Title: Lrig1, Leucine-rich repeats and immunoglobulin-like domains 1 in Rattus norvegicus

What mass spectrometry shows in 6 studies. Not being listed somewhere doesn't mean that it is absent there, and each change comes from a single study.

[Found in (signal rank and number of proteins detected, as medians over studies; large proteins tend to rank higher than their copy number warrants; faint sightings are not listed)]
- blood [#450 of 1400 (1 study)]
- frontal cortex [#3800 of 6700 (1 study)]
- heart [#4300 of 6700 (1 study)]
- spinal cord [#4500 of 6900 (2 studies, 4200 to 4900)]

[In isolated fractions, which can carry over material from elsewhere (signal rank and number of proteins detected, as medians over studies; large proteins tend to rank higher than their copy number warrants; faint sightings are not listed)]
- L6 myoblasts, membranes [#470 of 6200 (1 study)]

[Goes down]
- 1 day of differentiation vs undifferentiated myoblasts, in membrane-enriched fraction of rat L6 myoblast cell line differentiated into myotubes: 1.3x (n=3)
- 3 days of differentiation vs undifferentiated myoblasts, in membrane-enriched fraction of rat L6 myoblast cell line differentiated into myotubes: 2.1x (n=3)
- 7-day myotubes vs undifferentiated myoblasts, in membrane-enriched fraction of rat L6 myoblast cell line differentiated into myotubes: 3.3x (n=3)